# Dnajc18 (DnaJ homolog subfamily C member 18), Mus musculus

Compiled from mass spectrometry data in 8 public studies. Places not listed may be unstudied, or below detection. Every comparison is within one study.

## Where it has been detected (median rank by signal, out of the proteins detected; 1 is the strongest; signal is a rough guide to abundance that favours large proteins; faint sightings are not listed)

- E0771 cells — #4000 of 6000 (1 study)
- cortical neurons — #5100 of 8600 (1 study)
- round spermatids — #4800 of 7000 (1 study)
- retina — #5300 of 7700 (1 study)
- MIN6 cells — #5500 of 8300 (1 study)
- hippocampal neurons — #5400 of 8000 (1 study)
- primary neurons — #5900 of 9200 (1 study)

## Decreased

- sorted male germ cells from mouse testis | zygotene vs leptotene spermatocytes | 1.7-fold (n=3)

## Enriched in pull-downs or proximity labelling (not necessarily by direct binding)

- biotin-phenol proximity-labeled streptavidin pull-downs from AAV-infected primary mouse cortical neurons | APEX2-CDK3 proximity labeling vs control AAV | 5.8-fold (n=3)